PECAM1, Platelet endothelial cell adhesion molecule in Sus scrofa

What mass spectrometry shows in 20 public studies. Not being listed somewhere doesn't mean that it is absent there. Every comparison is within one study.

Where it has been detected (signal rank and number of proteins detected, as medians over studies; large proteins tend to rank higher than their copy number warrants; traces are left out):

  fermented sausage (Sus scrofa with Lactococcus lactis); rank 150 of 1900 (1 study)
  lung; rank 250 of 4600 (1 study)
  lung; rank 500 of 4200 (2 studies, 420 to 580)
  lung upper lobe; rank 560 of 2900 (1 study)
  glomerulus; rank 380 of 1400 (1 study)
  lung lower lobe; rank 590 of 3200 (1 study)
  longissimus dorsi muscle; rank 790 of 5100 (1 study)
  endometrium; rank 960 of 5100 (1 study)
  right atrium; rank 980 of 5200 (1 study)
  blood plasma; rank 470 of 1000 (1 study)
  left atrium; rank 1100 of 5200 (1 study)
  left ventricle; rank 1200 of 5000 (1 study)
  right ventricle; rank 1300 of 5000 (1 study)
  airway leukocytes; rank 1000 of 2400 (1 study)
  kidney; rank 1400 of 3300 (1 study)
  liver; rank 2100 of 5600 (1 study)
  skeletal muscle (thigh); rank 1200 of 1700 (1 study)
  heart left ventricle; rank 1700 of 3500 (1 study)
  pancreas; rank 2500 of 6500 (2 studies, 2400 to 2600)
  anterior pituitary cells; rank 2900 of 6400 (1 study)
  skeletal muscle; rank 2000 of 3000 (1 study)
  pituitary gland; rank 3100 of 6400 (1 study)

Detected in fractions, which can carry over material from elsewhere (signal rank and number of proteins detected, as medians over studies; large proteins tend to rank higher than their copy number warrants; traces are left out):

  gastric parietal cells, tubulovesicles; rank 710 of 2400 (1 study)

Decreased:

  longissimus dorsi muscle of large-body Lijiang pigs | 6 months vs 0 months old, large-body Lijiang pigs | 2.2× (n=3)